== Mus musculus Ap1ar (AP1AR) ==

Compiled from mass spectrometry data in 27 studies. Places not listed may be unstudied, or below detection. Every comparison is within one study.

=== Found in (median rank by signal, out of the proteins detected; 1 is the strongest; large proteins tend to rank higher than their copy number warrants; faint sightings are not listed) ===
• pancreatic cancer cells	rank 3600 of 7100 (1 study)
• MH22a cells	rank 3400 of 6300 (1 study)
• spermatogonia	rank 3000 of 4600 (1 study)
• NIH-3T3 cells	rank 3800 of 6800 (1 study)
• small intestine epithelium	rank 3300 of 4900 (1 study)
• Th2 cells	rank 4100 of 7200 (1 study)
• bone marrow inflammatory monocytes	rank 4200 of 6700 (1 study)
• pancreas	rank 4600 of 7900 (1 study)
• cerebellum	rank 4800 of 6900 (1 study)
• kidney	rank 5400 of 8200 (2 studies, 3500 to 7200)
• BV-2 cells	rank 5400 of 8100 (1 study)
• brain	rank 5900 of 9500 (2 studies, 5100 to 6600)
• hepatoma cells	rank 5600 of 8600 (1 study)
• striatum	rank 5400 of 7800 (1 study)

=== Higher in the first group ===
• CD3/CD28 activation for 48 h vs non-stimulated, empty vector, in primary CD4+ T cells from mice transduced with an empty vector: quantified only in Control 48 h (n=4)
• Elp3 knockout vs control, both with 50 nM rapamycin, in mouse EPP2 pancreatic cancer cells with doxycycline-induced Cas9: 1.9-fold (n=5)
• hepatocyte Tsc1 knockout vs wild type, in livers of adult female mice after 24 h fasting: 1.6-fold (n=4)
• hepatocyte Tsc1 knockout with RagA GTP vs wild type, in livers of adult female mice after 24 h fasting: 2.1-fold (n=4)
• 450 mOsm/l medium vs 350 mOsm/l control, both at 37 °C, in quiescent primary lung fibroblasts from mice, grown to confluence in culture: 1.5-fold (n=2)
• IgE and IL-4 vs untreated, in cultured primary mouse mast cells: 1.9-fold (n=4)
• postnatal day 5 vs day 2, in oocytes isolated from mouse ovaries: 2-fold (n=6)

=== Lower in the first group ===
• TLR9 ligand added vs none, in wild-type B cells stimulated with anti-IgM and anti-CD40, in splenic CD23+ B cells from mice, purified and stimulated in vitro: 1.7-fold (n=4)
• TLR9 ligand added vs none, in Rock1 knockout B cells stimulated with anti-IgM and anti-CD40, in splenic CD23+ B cells from mice, purified and stimulated in vitro: 1.5-fold (n=4)
• anti-CD40 + IL-4 (40 h) vs naive, in B cells purified from lymph nodes of adult C57BL/6 mice: 3.2-fold (n=3)
• ethanol vs untreated, in wild-type cells, in mouse kidney medullary (KM) cells: quantified only in WT untreated (n=3)
• Tmed6 knockdown vs control, in mouse MIN6 pancreatic beta-cells: 1.9-fold (n=4)

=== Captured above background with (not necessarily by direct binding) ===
• ZDHHC20 Y181G vs wild-type ZDHHC20, both with C18-Bz palmitate probe, in probe-labelled protein pull-downs from mouse PDA530 Met pancreatic cancer cells overexpressing ZDHHC20: quantified only in Y181G ZDHHC20 (n=4)

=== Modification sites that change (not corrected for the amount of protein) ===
• T225 phosphorylation (E9PYF7): HBSS starvation (1 h) vs fed DMEM, in ULK1-re-expressing cells, in ULK1/ULK2 double knockout mouse embryonic fibroblasts: 7.1-fold lower (n=5)